## PF3D7_0803800 (Proteasome subunit beta), Plasmodium falciparum

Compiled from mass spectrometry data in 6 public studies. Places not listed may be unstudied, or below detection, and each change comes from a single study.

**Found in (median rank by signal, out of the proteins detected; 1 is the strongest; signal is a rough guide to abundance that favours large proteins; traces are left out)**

* asexual blood stage (Plasmodium falciparum with Homo sapiens)  #170 of 5900 (1 study)
* stage V gametocytes  #250 of 2300 (1 study)
* cultured cells  #350 of 3800 (2 studies, 260 to 450)
* cultured cells (Plasmodium falciparum with Homo sapiens)  #380 of 2600 (1 study)
* gametocytes  #2400 of 4300 (1 study)

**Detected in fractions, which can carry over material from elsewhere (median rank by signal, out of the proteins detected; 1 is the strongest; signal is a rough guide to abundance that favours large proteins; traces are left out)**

* gametocytes, 25-35% sucrose fraction  #440 of 1600 (1 study)
* gametocytes, 35-45% sucrose fraction  #490 of 1700 (1 study)
* gametocytes, 45-60% sucrose fraction  #500 of 1700 (1 study)

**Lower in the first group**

* GID2 knockout vs wild type, in Plasmodium falciparum parasites in cultured human red blood cells, whole cell lysate: 1.7x (n=5)